Cleft lip and palate transmembrane protein 1 homolog (CELE_R166.2) in Caenorhabditis elegans [Q22003]

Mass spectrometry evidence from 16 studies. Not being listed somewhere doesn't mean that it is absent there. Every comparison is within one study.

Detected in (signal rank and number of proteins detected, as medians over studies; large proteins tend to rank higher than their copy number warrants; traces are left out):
- young adult [#1700 of 5400 (1 study)]
- larva [#1500 of 3300 (1 study)]
- whole animal [#1900 of 5500 (2 studies, 1500 to 2300)]
- intestine [#1300 of 2100 (1 study)]
- whole organism [#2200 of 4100 (4 studies, 2200 to 2900)]
- whole body [#2800 of 5100 (4 studies, 2700 to 3300)]

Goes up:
- L3 larvae (exiting dauer) vs dauer larvae, in whole daf-2(e1370) mutant Caenorhabditis elegans larvae: 11× (n=3)
- tif-1A RNAi vs control RNAi at adult day 12, in whole adult Caenorhabditis elegans worms fed E. coli HT115: 1.7× (n=5)

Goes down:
- UV-B (60 mJ/cm2, 6 h) vs mock treatment, in whole L1 larvae of Caenorhabditis elegans (wild type N2): 1.6× (n=5)
- UV-B (60 mJ/cm2, 6 h) vs mock treatment, in whole L1 larvae of Caenorhabditis elegans lin-52(n771) mutants: 2.2× (n=5)
- added Sip1 vs no added chaperone, in insoluble fraction of lysate from non-synchronized hsp-17 deletion Caenorhabditis elegans heated at 37 °C: 2.7× (n=4)
- day 5 vs day 1 of adulthood, wild type, in whole adult C. elegans worms: 2.2× (n=4)

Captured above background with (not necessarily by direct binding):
- SUTU-7::TurboID pull-down vs rab-3 promoter TurboID control pull-down, in streptavidin pull-downs from whole-worm lysates of Caenorhabditis elegans: 9.3× (n=3)

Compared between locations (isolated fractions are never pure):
- gonad vs intestine, single-worm tissue, in Caenorhabditis elegans: 2.8× lower (n=6)
- gonad vs intestine, tissue pooled from five worms, in Caenorhabditis elegans: 2.3× lower (n=4)